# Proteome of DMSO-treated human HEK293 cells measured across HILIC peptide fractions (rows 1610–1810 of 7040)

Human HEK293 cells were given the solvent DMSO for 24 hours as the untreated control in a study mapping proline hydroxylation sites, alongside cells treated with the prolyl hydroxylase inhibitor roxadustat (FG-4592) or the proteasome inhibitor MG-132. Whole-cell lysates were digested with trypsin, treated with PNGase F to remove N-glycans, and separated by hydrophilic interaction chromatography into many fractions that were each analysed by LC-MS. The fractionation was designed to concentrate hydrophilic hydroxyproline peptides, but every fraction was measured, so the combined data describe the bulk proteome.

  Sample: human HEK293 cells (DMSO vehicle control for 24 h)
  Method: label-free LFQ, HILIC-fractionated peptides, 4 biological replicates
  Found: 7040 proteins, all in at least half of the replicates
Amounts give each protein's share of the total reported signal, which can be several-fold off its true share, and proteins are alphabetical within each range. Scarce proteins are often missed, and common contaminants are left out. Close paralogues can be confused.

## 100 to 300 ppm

| gene | protein id |
| --- | --- |
| ATP6V0A1 | Q93050 |
| COMMD9 | Q9P000 |
| DPP3 | Q9NY33 |
| ELOVL5 | Q9NYP7 |
| HINT2 | Q9BX68 |
| HS1BP3 | Q53T59 |
| PPIL4 | Q8WUA2 |
| PPP2R5D | Q14738 |
| RNF40 | O75150 |
| SLK | Q9H2G2 |

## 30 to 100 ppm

| gene | accession |
| --- | --- |
| AAMP | Q13685 |
| AATF | Q9NY61 |
| ABCD3 | P28288 |
| ABI1 | Q8IZP0 |
| ACSL3 | O95573 |
| AGFG1 | P52594 |
| AKAP9 | Q99996 |
| ALKBH5 | Q6P6C2 |
| AP2M1 | Q96CW1 |
| AP2S1 | P53680 |
| ARL8B | Q9NVJ2 |
| ARPP19 | P56211 |
| ASCC3 | Q8N3C0 |
| ASF1A | Q9Y294 |
| ATAD1 | Q8NBU5 |
| ATP6V1B2 | P21281 |
| BAG3 | O95817 |
| BAX | Q07812 |
| BCAT2 | O15382 |
| CAB39 | Q9Y376 |
| CAST | P20810 |
| CCDC43 | Q96MW1 |
| CDC42BPA | Q5VT25 |
| CERS2 | Q96G23 |
| CHID1 | Q9BWS9 |
| CHLSN | Q9BRJ6 |
| CHMP1A | Q9HD42 |
| CLPB | Q9H078 |
| CNDP2 | Q96KP4 |
| CNOT1 | A5YKK6 |
| COA3 | Q9Y2R0 |
| COIL | P38432 |
| CORO7 | P57737 |
| CPD | O75976 |
| CPPED1 | Q9BRF8 |
| CPSF3 | Q9UKF6 |
| CUL3 | Q13618 |
| DAP3 | P51398 |
| DNAJB11 | Q9UBS4 |
| DNM2 | P50570 |
| DYNLRB1 | Q9NP97 |
| ECH1 | Q13011 |
| EIF2B2 | P49770 |
| EIF2B3 | Q9NR50 |
| ELP1 | O95163 |
| ENOPH1 | Q9UHY7 |
| EPHX1 | P07099 |
| EPPK1 | P58107 |
| EXOSC9 | Q06265 |
| FAM162A | Q96A26 |
| FANCI | Q9NVI1 |
| FAR1 | Q8WVX9 |
| FIP1L1 | Q6UN15 |
| FN3KRP | Q9HA64 |
| GABARAPL2 | P60520 |
| GAR1 | Q9NY12 |
| GATAD2A | Q86YP4 |
| GEMIN5 | Q8TEQ6 |
| GGCT | O75223 |
| GMDS | O60547 |
| GMFB | P60983 |
| GNL2 | Q13823 |
| GSTK1 | Q9Y2Q3 |
| GTPBP4 | Q9BZE4 |
| HACD2 | Q6Y1H2 |
| HEATR1 | Q9H583 |
| HELLS | Q9NRZ9 |
| HMGN4 | O00479 |
| HNRNPLL | Q8WVV9 |
| HSDL2 | Q6YN16 |
| IDH3G | P51553 |
| KDM3B | Q7LBC6 |
| KGD4 | P82909 |
| KPNA1 | P52294 |
| LAMB2 | P55268 |
| LAMTOR1 | Q6IAA8 |
| LIMS1 | P48059 |
| LNPK | Q9C0E8 |
| LRRFIP1 | Q32MZ4 |
| LSM1 | O15116 |
| LTV1 | Q96GA3 |
| LUC7L | Q9NQ29 |
| LYN | P07948 |
| LYRM7 | Q5U5X0 |
| MAD2L1 | Q13257 |
| MAGED2 | Q9UNF1 |
| MAP2K2 | P36507 |
| MAP2K4 | P45985 |
| MAZ | P56270 |
| ME1 | P48163 |
| MIA3 | Q5JRA6 |
| MORF4L2 | Q15014 |
| MPHOSPH10 | O00566 |
| MPI | P34949 |
| MRPL15 | Q9P015 |
| MRPL27 | Q9P0M9 |
| MRPL37 | Q9BZE1 |
| MRPL39 | Q9NYK5 |
| MRPL42 | Q9Y6G3 |
| MRPL44 | Q9H9J2 |
| MRPL46 | Q9H2W6 |
| MRPS11 | P82912 |
| MRPS12 | O15235 |
| MRPS25 | P82663 |
| MYG1 | Q9HB07 |
| MYO1D | O94832 |
| NDUFA7 | O95182 |
| NDUFB9 | Q9Y6M9 |
| NDUFC2/NDUFC2-KCTD14 | O95298 |
| NDUFS6 | O75380 |
| NDUFV1 | P49821 |
| NIFK | Q9BYG3 |
| NKRF | O15226 |
| NOP14 | P78316 |
| NUDCD2 | Q8WVJ2 |
| NUP107 | P57740 |
| NUP160 | Q12769 |
| NUP35 | Q8NFH5 |
| P4HA1 | P13674 |
| PALS2 | Q9NZW5 |
| PAWR | Q96IZ0 |
| PDCD10 | Q9BUL8 |
| PEG10 | Q86TG7 |
| PELO | Q9BRX2 |
| PGRMC2 | O15173 |
| PHF8 | Q9UPP1 |
| PIK3R1 | P27986 |
| PITPNA | Q00169 |
| PLRG1 | O43660 |
| PLS1 | Q14651 |
| PNPO | Q9NVS9 |
| POLD2 | P49005 |
| POLR1C | O15160 |
| PPP2R2A | P63151 |
| PPP6R1 | Q9UPN7 |
| PPP6R3 | Q5H9R7 |
| PRKAR1A | P10644 |
| PRPF6 | O94906 |
| PSMF1 | Q92530 |
| PTCD3 | Q96EY7 |
| PYM1 | Q9BRP8 |
| RAB8A | P61006 |
| RBM12 | Q9NTZ6 |
| RBM15 | Q96T37 |
| RHOG | P84095 |
| RIC8A | Q9NPQ8 |
| RNF2 | Q99496 |
| RO60 | P10155 |
| RRM2 | P31350 |
| RRS1 | Q15050 |
| S100A11 | P31949 |
| SAFB2 | Q14151 |
| SART1 | O43290 |
| SART3 | Q15020 |
| SDCBP | O00560 |
| SEC23IP | Q9Y6Y8 |
| SEPTIN8 | Q92599 |
| SLC25A22 | Q9H936 |
| SLC39A7 | Q92504 |
| SMARCC2 | Q8TAQ2 |
| SMG1 | Q96Q15 |
| SNX6 | Q9UNH7 |
| SPC24 | Q8NBT2 |
| SPCS2 | Q15005 |
| SRP54 | P61011 |
| STAG2 | Q8N3U4 |
| SUCLG2 | Q96I99 |
| SYMPK | Q92797 |
| TBL2 | Q9Y4P3 |
| TEX10 | Q9NXF1 |
| TMA16 | Q96EY4 |
| TMED9 | Q9BVK6 |
| TMEM41B | Q5BJD5 |
| TMEM63B | Q5T3F8 |
| TMSB10 | P63313 |
| TOMM34 | Q15785 |
| TPP2 | P29144 |
| TRIP12 | Q14669 |
| TUBGCP2 | Q9BSJ2 |
| TWF2 | Q6IBS0 |
| TXNRD2 | Q9NNW7 |
| UBE2E1 | P51965 |
| UGP2 | Q16851 |
| UTP18 | Q9Y5J1 |
| UTP6 | Q9NYH9 |
| UXT | Q9UBK9 |
| VAMP8 | Q9BV40 |
| VPS4A | Q9UN37 |
| VTA1 | Q9NP79 |
| WDR12 | Q9GZL7 |
| ZC3H11A | O75152 |